Rattus norvegicus Clptm1 – CLPTM1 regulator of GABA type A receptor forward trafficking

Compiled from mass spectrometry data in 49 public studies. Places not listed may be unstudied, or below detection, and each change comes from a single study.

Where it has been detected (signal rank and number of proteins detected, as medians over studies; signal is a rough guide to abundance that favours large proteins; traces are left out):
* atrial cardiomyocytes | rank 840 of 4400 (1 study)
* INS-1E cells | rank 1300 of 10000 (1 study)
* RCS cells | rank 880 of 3400 (1 study)
* R28 cells | rank 990 of 4200 (1 study)
* submandibular gland | rank 1100 of 4700 (1 study)
* oligodendrocyte precursor cells | rank 1100 of 3400 (1 study)
* PC12 cells | rank 1400 of 3600 (1 study)
* primitive heart tube | rank 2000 of 7100 (1 study)
* NR8383 cells | rank 1800 of 6000 (1 study)
* kidney tubules | rank 1900 of 5900 (1 study)
* heart primordium | rank 2100 of 7200 (1 study)
* Sertoli cells | rank 1800 of 4400 (1 study)
* bone marrow mesenchymal stromal cells | rank 2300 of 7300 (1 study)
* cultured neuronal cells | rank 2300 of 6300 (1 study)
* spinal cord | rank 2400 of 6700 (2 studies, 2300 to 2400)
* primary hepatocytes | rank 1400 of 2200 (1 study)
* liver | rank 1800 of 3700 (5 studies, 1200 to 2100)
* cardiomyocytes | rank 1900 of 4000 (3 studies, 1700 to 2100)
* trigeminal ganglion | rank 2200 of 4800 (1 study)
* frontal cortex | rank 2400 of 5800 (2 studies, 2400 to 2500)
* heart | rank 2200 of 4600 (3 studies, 1100 to 2300)
* glomerulus | rank 2600 of 6200 (1 study)
* hippocampus | rank 2900 of 6800 (4 studies, 2300 to 3400)
* heart left ventricle | rank 2100 of 3400 (1 study)
* spermatocytes | rank 2500 of 4300 (1 study)
* cortical neurons | rank 2600 of 4700 (1 study)
* brain | rank 2900 of 5700 (2 studies, 1800 to 4000)
* spermatids | rank 2600 of 4200 (1 study)
* medial amygdala | rank 2700 of 4500 (1 study)
* astrocytes | rank 2500 of 3700 (1 study)
* cerebellar white matter | rank 2900 of 4900 (1 study)
* neurointermediate lobe of pituitary | rank 3700 of 7400 (2 studies, 2900 to 4500)
* left atrium | rank 3300 of 5600 (1 study)
* right atrium | rank 3300 of 5700 (1 study)
* left ventricle | rank 3200 of 5400 (1 study)
* INS-1 cells | rank 3300 of 5000 (1 study)
* right ventricle | rank 3500 of 5300 (1 study)
* cerebellum molecular layer | rank 3500 of 5100 (1 study)

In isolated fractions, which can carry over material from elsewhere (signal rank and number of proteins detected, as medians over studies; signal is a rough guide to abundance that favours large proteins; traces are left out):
* INS-1E cells, membranes | rank 640 of 9300 (1 study)
* liver, microsomes | rank 740 of 5400 (1 study)
* L6 myoblasts, membranes | rank 930 of 6200 (1 study)
* INS-1E cells, nucleus | rank 2200 of 9300 (1 study)
* frontal cortex, synaptosomes | rank 2000 of 6700 (1 study)

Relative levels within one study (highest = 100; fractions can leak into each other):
* fractions of INS-1E cells: membranes 100, whole 41, nucleus 20

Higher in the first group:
* colonic epithelial cells isolated from male Wistar Munich rats | bile acid diet (1% w/w, 10 days) vs control diet | 1.3× (n=5)

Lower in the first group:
* membrane-enriched fraction of rat L6 myoblast cell line differentiated into myotubes | 7-day myotubes vs undifferentiated myoblasts | 1.4× (n=3)
* rat RCS chondrosarcoma cells | Torin1 vs untreated, Tex264 knockout | 1.7× (n=4)

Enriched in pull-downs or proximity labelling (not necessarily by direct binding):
* streptavidin pull-downs of pacSph-labelled sphingolipid-protein complexes from Sgpl1-knockout rat Ins1E cells | UV crosslinking vs no UV, after pacSph labelling | 3.9× (n=4, technical repeats)

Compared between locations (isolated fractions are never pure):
* Rattus norvegicus | cardiac fibroblasts vs cardiomyocytes | 1.7× lower (n=3)
* Rattus norvegicus INS-1E cells | membrane fraction vs total lysate | 1.9× higher (n=3)
* Rattus norvegicus INS-1E cells | nucleus vs total lysate | 2× lower (n=3)
* Rattus norvegicus | tubules vs glomeruli, after ex vivo perifusion | 2× higher (n=3)